# Os02g0469600 (Os02g0469600 protein), Oryza sativa

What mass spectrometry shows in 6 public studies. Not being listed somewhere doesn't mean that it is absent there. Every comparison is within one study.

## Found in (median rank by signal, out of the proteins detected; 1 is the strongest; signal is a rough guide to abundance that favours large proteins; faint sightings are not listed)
- seedling	#870 of 4200 (1 study)
- leaf	#1500 of 7700 (4 studies, 300 to 2100)
- shoot	#1900 of 4300 (1 study)
- shoot (Oryza sativa with Rhizoctonia solani)	#2000 of 4300 (1 study)
- seed	#3600 of 6000 (1 study)

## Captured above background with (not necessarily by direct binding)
- pull-downs from native extracts of 2-week-old rice seedlings | pull-down from GPX1-overexpressing line vs wild type | 3.6× (n=3)

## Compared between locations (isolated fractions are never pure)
- Oryza sativa | seed vs leaf | 2.3× lower (n=3)